**Peptidyl-prolyl cis-trans isomerase (fkb-2), Caenorhabditis elegans [Q9U2Q8]**

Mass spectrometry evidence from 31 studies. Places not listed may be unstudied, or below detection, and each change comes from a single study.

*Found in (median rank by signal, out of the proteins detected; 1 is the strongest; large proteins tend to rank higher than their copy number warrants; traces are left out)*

dauer larva: #190 of 3100 (1 study)
adult worm: #170 of 2100 (1 study)
whole worm: #160 of 1400 (1 study)
whole organism: #270 of 3800 (7 studies, 220 to 330)
embryo: #200 of 1900 (1 study)
larva: #320 of 3300 (1 study)
whole body: #410 of 3300 (8 studies, middle half 310 to 420)
whole animal: #520 of 5000 (3 studies, 98 to 610)
gonad: #380 of 2500 (1 study)
L4 larva: #390 of 1700 (1 study)
young adult: #550 of 3000 (4 studies, 550 to 700)
intestine: #470 of 2100 (1 study)
germline: #290 of 720 (1 study)

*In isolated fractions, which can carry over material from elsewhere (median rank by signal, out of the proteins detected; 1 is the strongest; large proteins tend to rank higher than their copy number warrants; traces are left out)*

whole-animal lysate, soluble fraction: #94 of 4000 (1 study)
larva, soluble fraction: #57 of 790 (1 study)
whole animal, polysomes: #750 of 2900 (1 study)
whole animal, insoluble fraction: #1100 of 3900 (1 study)

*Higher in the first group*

day 15 vs day 1 of adulthood, wild type [whole adult C. elegans worms]: 1.7x (n=4)

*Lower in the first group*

L3 larvae (exiting dauer) vs dauer larvae [whole daf-2(e1370) mutant Caenorhabditis elegans larvae]: 1.7x (n=3)
added Sip1 vs no added chaperone [insoluble fraction of lysate from non-synchronized hsp-17 deletion Caenorhabditis elegans heated at 37 °C]: 12x (n=4)
tif-1A RNAi vs control RNAi at adult day 12 [whole adult Caenorhabditis elegans worms fed E. coli HT115]: 1.6x (n=5)